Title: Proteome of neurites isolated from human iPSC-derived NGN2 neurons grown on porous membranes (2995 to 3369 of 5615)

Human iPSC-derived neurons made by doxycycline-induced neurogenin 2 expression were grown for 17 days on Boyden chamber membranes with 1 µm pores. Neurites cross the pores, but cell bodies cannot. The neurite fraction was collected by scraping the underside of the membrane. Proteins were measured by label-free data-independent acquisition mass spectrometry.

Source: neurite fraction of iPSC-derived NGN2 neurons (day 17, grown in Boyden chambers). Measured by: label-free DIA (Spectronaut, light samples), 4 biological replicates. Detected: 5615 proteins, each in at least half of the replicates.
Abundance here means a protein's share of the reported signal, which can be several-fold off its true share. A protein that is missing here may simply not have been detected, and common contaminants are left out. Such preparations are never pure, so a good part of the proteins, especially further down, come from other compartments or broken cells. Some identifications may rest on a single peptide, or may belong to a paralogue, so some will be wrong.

TSSC4 [31 ppm]
NIF3L1 [31 ppm]
UNC119 [31 ppm]
DDRGK1 [31 ppm]
NUP93 [31 ppm]
RPL5 [31 ppm]
MOB4 [31 ppm]
SEC24D [31 ppm, found in 3 of 4]
PTPRN2 [31 ppm]
PRRC2A [31 ppm]
MTMR1 [31 ppm]
LYRM1 [31 ppm]
SH3GL3 [31 ppm]
UBQLN2 [31 ppm]
STX6 [31 ppm]
SCN4A [31 ppm]
CD276 [31 ppm]
CCDC88A [31 ppm]
SLC22A23 [31 ppm]
ZER1 [31 ppm]
FN3KRP [31 ppm]
ARFGEF2 [31 ppm]
SLC38A7 [31 ppm]
DOLPP1 [31 ppm]
HSPA1L [30 ppm]
HEBP2 [30 ppm]
INPP5A [30 ppm]
GDPGP1 [30 ppm]
UBE2L6 [30 ppm]
CNTNAP5 [30 ppm]
SCN2B [30 ppm, found in 3 of 4]
PIKFYVE [30 ppm]
SLC7A14 [30 ppm]
UBE2E3 [30 ppm]
RWDD4 [30 ppm]
VPS26C [30 ppm]
HCN3 [30 ppm]
OSBPL6 [30 ppm]
DPP9 [30 ppm]
RTN4RL1 [30 ppm]
CLUH [30 ppm]
GSTZ1 [30 ppm]
INPPL1 [30 ppm]
C11orf54 [30 ppm]
ZW10 [30 ppm]
NONO [30 ppm]
ADPRS [30 ppm]
FBXL16 [30 ppm]
LGALS3BP [30 ppm]
TOR1A [30 ppm]
SCYL2 [30 ppm]
NIBAN2 [30 ppm]
FBXL15 [30 ppm]
SLC12A9 [30 ppm]
MT-CYB [30 ppm]
LSM8 [30 ppm]
POTEI [30 ppm]
FAM91A1 [30 ppm]
CCAR2 [30 ppm]
FOCAD [30 ppm]
EPB41L2 [30 ppm]
STK4 [30 ppm]
RPS19BP1 [30 ppm, found in 2 of 4]
CEP290 [30 ppm]
DOCK4 [30 ppm]
PTPMT1 [30 ppm]
BMS1 [30 ppm]
SNX24 [30 ppm]
EDC4 [30 ppm]
ARHGEF25 [30 ppm]
RNF2 [30 ppm, found in 2 of 4]
TBL3 [30 ppm, found in 3 of 4]
RPA2 [30 ppm]
DHX8 [30 ppm]
CDK12 [30 ppm, found in 3 of 4]
ULK3 [30 ppm]
RNF170 [30 ppm, found in 3 of 4]
SEC63 [30 ppm]
SLC25A23 [29 ppm]
GNB5 [29 ppm]
SRP54 [29 ppm]
HAX1 [29 ppm]
PCDH9 [29 ppm]
GGPS1 [29 ppm]
ARL6 [29 ppm]
ARHGEF2 [29 ppm]
SET [29 ppm]
SPATS2 [29 ppm, found in 3 of 4]
GNG12 [29 ppm]
PCDHA12 [29 ppm]
NRN1 [29 ppm, found in 3 of 4]
TRAF3 [29 ppm]
GRPEL1 [29 ppm]
PSME4 [29 ppm]
HSD17B8 [29 ppm]
SYMPK [29 ppm]
MTA2 [29 ppm, found in 3 of 4]
BLVRB [29 ppm]
RANBP6 [29 ppm]
ANAPC7 [29 ppm]
POGLUT1 [29 ppm]
CELF1 [29 ppm, found in 3 of 4]
PHLDB1 [29 ppm]
WDR11 [29 ppm]
GRK6 [29 ppm]
RASA3 [29 ppm]
NF1 [29 ppm]
BYSL [29 ppm, found in 2 of 4]
POLR1E [29 ppm]
ZFAND1 [29 ppm]
PPIF [29 ppm]
MTOR [29 ppm]
ATP1A2 [29 ppm]
STAMBP [29 ppm]
PLPPR4 [29 ppm]
CDK13 [29 ppm, found in 3 of 4]
MTMR6 [29 ppm]
LMF1 [29 ppm]
SEMA7A [29 ppm]
PRKG2 [29 ppm]
HDHD3 [29 ppm]
SCG3 [29 ppm]
DBT [29 ppm]
HMGA1 [29 ppm]
FAM177A1 [29 ppm]
EIF1 [29 ppm]
ATP5F1D [29 ppm]
UBE2G1 [29 ppm]
BMERB1 [29 ppm]
VMA21 [29 ppm]
PPA2 [29 ppm]
MAVS [28 ppm]
ITGAV [28 ppm]
ZC3H7B [28 ppm]
TTPAL [28 ppm]
SEC24A [28 ppm]
ABCB10 [28 ppm]
NUP210 [28 ppm]
DICER1 [28 ppm]
COMMD5 [28 ppm]
HERC1 [28 ppm]
EDC3 [28 ppm]
MICU3 [28 ppm]
MVB12B [28 ppm]
ARHGEF6 [28 ppm]
UBE3C [28 ppm]
TPP1 [28 ppm]
MACROD2 [28 ppm]
RCN1 [28 ppm]
C2CD2L [28 ppm]
PBLD [28 ppm]
MRPL4 [28 ppm]
ERAP1 [28 ppm]
GNPAT [28 ppm]
MDN1 [28 ppm, found in 3 of 4]
DDI2 [28 ppm]
OGFR [28 ppm]
BICD2 [28 ppm, found in 3 of 4]
HMGB1 [28 ppm]
PIK3R4 [28 ppm]
LHFPL6 [28 ppm]
ADK [28 ppm]
UROD [28 ppm]
BCL2L1 [28 ppm]
VASH1 [28 ppm]
CNTNAP3B/CNTNAP3 [28 ppm]
SMS [28 ppm]
CSDE1 [28 ppm]
CHMP4A [28 ppm]
RGS7 [28 ppm]
PPP3R1 [28 ppm]
DIAPH3 [28 ppm, found in 2 of 4]
VCAN [28 ppm]
TSPAN9 [28 ppm]
BCAM [28 ppm]
P4HTM [28 ppm]
TUSC2 [28 ppm]
ATXN3 [28 ppm]
NSD2 [28 ppm, found in 3 of 4]
TMX3 [28 ppm]
DSP [28 ppm]
COPZ1 [28 ppm]
STX5 [28 ppm]
CLPB [28 ppm]
CCDC85C [28 ppm]
BMPR2 [28 ppm]
PCDHGA7 [28 ppm]
PLXNA2 [28 ppm]
GCA [28 ppm]
SSR1 [28 ppm]
TMEM177 [27 ppm]
SERPINB8 [27 ppm]
SLC12A6 [27 ppm]
EFHD2 [27 ppm]
GLCCI1 [27 ppm]
FKBP1B [27 ppm]
NDUFAF7 [27 ppm]
CARMIL3 [27 ppm]
BCAP29 [27 ppm]
TENM3 [27 ppm]
GALC [27 ppm]
RBBP9 [27 ppm]
ABCF2 [27 ppm]
EIF3D [27 ppm]
GOLGA3 [27 ppm]
TSC2 [27 ppm]
EXD2 [27 ppm]
LRCH2 [27 ppm]
SHC1 [27 ppm]
PRKRA [27 ppm]
NUDCD1 [27 ppm]
ENSA [27 ppm]
RNPEP [27 ppm]
METTL9 [27 ppm]
STXBP3 [27 ppm]
SRI [27 ppm]
XRCC4 [27 ppm, found in 3 of 4]
TBC1D4 [27 ppm]
PTPN12 [27 ppm]
WDR3 [27 ppm, found in 3 of 4]
ATP2B4 [27 ppm]
SSR4 [27 ppm]
DCDC1 [27 ppm, found in 2 of 4]
UCHL3 [27 ppm]
PLA2G15 [27 ppm]
FMN2 [27 ppm]
IRAK1 [27 ppm]
NUP153 [27 ppm, found in 3 of 4]
ZNG1B [27 ppm]
MPP1 [27 ppm]
INS-IGF2/INS [27 ppm]
HEXA [27 ppm]
MRPL28 [27 ppm]
BNIP2 [27 ppm]
APBA1 [27 ppm]
EHBP1 [27 ppm]
JMJD7 [27 ppm]
NHEJ1 [27 ppm]
ZC3H14 [27 ppm]
MROH1 [27 ppm]
MRPS6 [27 ppm]
RAPGEF4 [27 ppm]
FADD [27 ppm]
CAMK1D [27 ppm]
MAP4K3 [27 ppm]
GPRC5B [27 ppm]
SMN1 [27 ppm]
MINDY2 [27 ppm]
TMLHE [27 ppm]
TTC22 [26 ppm]
SLC41A3 [26 ppm]
SH2B1 [26 ppm]
CGNL1 [26 ppm]
FCHO2 [26 ppm]
LYNX1 [26 ppm, found in 3 of 4]
HINT2 [26 ppm]
WDR81 [26 ppm]
HSPA13 [26 ppm]
DCUN1D1 [26 ppm]
NAA15 [26 ppm]
ZYG11B [26 ppm]
CHID1 [26 ppm]
ATXN2 [26 ppm, found in 3 of 4]
IGF2BP3 [26 ppm]
SIRT5 [26 ppm]
NPDC1 [26 ppm]
EFNB1 [26 ppm]
NUP54 [26 ppm]
TOP2A [26 ppm]
IFT22 [26 ppm]
RABEP1 [26 ppm]
MFSD6 [26 ppm, found in 3 of 4]
MTMR12 [26 ppm, found in 3 of 4]
USP35 [26 ppm]
SYNM [26 ppm]
EPHX2 [26 ppm]
DDX5 [26 ppm]
HMBS [26 ppm]
WASH3P/WASH2P [26 ppm]
OTX2 [26 ppm]
EEFSEC [26 ppm]
CNOT3 [26 ppm]
GK [26 ppm]
SFPQ [26 ppm]
UBE2I [26 ppm]
IQSEC2 [26 ppm]
FER [26 ppm]
SLC6A9 [26 ppm]
TRIM36 [26 ppm]
MTMR9 [26 ppm]
PCDHAC2 [26 ppm]
DNAJC8 [26 ppm, found in 2 of 4]
WDR45 [26 ppm]
COL6A1 [26 ppm]
AJM1 [26 ppm]
EPN2 [26 ppm]
KCMF1 [26 ppm]
SRSF1 [26 ppm]
MRI1 [26 ppm]
LZTS1 [26 ppm]
HDAC4 [26 ppm]
CHRNB4 [26 ppm]
MRPL40 [26 ppm]
FEZ1 [26 ppm]
RBSN [26 ppm]
CERT1 [26 ppm]
PTPDC1 [26 ppm]
DGKE [26 ppm]
TCERG1 [26 ppm, found in 2 of 4]
TLN1 [26 ppm]
SLC25A33 [26 ppm]
PAM16 [26 ppm]
UBR3 [26 ppm]
SYT5 [26 ppm]
ACOT8 [26 ppm]
H3C1 [26 ppm]
CYB5R4 [26 ppm]
MAP3K7 [26 ppm]
ARIH2 [26 ppm]
GNPDA2 [26 ppm]
INPP5J [26 ppm]
KYAT1 [26 ppm]
FIG4 [26 ppm]
NEK9 [26 ppm]
UBE4B [25 ppm]
COMMD3 [25 ppm]
SEPHS1 [25 ppm]
ARHGEF11 [25 ppm]
NAA25 [25 ppm]
PIGU [25 ppm]
SIDT2 [25 ppm]
DNAJB4 [25 ppm]
MAPK12 [25 ppm]
TRNT1 [25 ppm]
MON1A [25 ppm]
METTL26 [25 ppm]
RABL2A/RABL2B [25 ppm]
NUP43 [25 ppm, found in 3 of 4]
ABRACL [25 ppm]
MAP3K12 [25 ppm]
YME1L1 [25 ppm]
LYRM2 [25 ppm]
NPTX1 [25 ppm, found in 3 of 4]
GSN [25 ppm]
LRRC20 [25 ppm]
ZFYVE19 [25 ppm]
RPL4 [25 ppm]
NRDC [25 ppm]
PLEKHJ1 [25 ppm, found in 3 of 4]
EIF1B [25 ppm]
SUPV3L1 [25 ppm]
PPP1R16A [25 ppm]
KCNQ2 [25 ppm, found in 3 of 4]
PCDHGB4 [25 ppm]
AGPAT3 [25 ppm]
WDR54 [25 ppm]
CNTN2 [25 ppm]
UGDH [25 ppm]
DCTD [25 ppm, found in 3 of 4]
SGTA [25 ppm]
SHPK [25 ppm]
PCDHB15 [25 ppm]
BRAF [25 ppm]
SCGN [25 ppm]
PPP1R9A [25 ppm]
DGKZ [25 ppm]
PDCD11 [25 ppm]
NT5C3A [25 ppm]
CLIP3 [25 ppm]
HNRNPDL [25 ppm]
CCZ1B/CCZ1 [25 ppm]
UBP1 [25 ppm]
FMR1 [25 ppm]
MAP7D1 [25 ppm]
TSNAX [25 ppm]